== Competition of NC-1 probe labelling by neocarzilin A in human HepG2 cells ==

HepG2 liver cancer cells were pretreated with unlabelled neocarzilin A before the alkyne probe NC-1 was added, and they are compared with cells given the probe alone. Probe-bound proteins were clicked to biotin and enriched on avidin. A drop in capture after pretreatment indicates that the parent natural product occupies the same binding site as the probe.

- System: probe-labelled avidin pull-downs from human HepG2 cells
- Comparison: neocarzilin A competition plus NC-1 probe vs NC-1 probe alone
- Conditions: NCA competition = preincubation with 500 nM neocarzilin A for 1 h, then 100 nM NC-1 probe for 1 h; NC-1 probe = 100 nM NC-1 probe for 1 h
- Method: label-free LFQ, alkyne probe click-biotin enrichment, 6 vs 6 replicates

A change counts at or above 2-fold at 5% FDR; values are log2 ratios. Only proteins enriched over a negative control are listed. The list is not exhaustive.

Of 1970 proteins tested, none was higher and 1 lower in “NCA competition” than in “NC-1 probe”.

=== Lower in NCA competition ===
- VAT1 Synaptic vesicle membrane protein VAT-1 homolog [Q99536] — -2.0, 6/6 agree

VAT-1 homolog capture falls after pretreatment with the parent compound, but it stays well above the vehicle background. This partial competition fits a binding site shared by the probe and the natural product.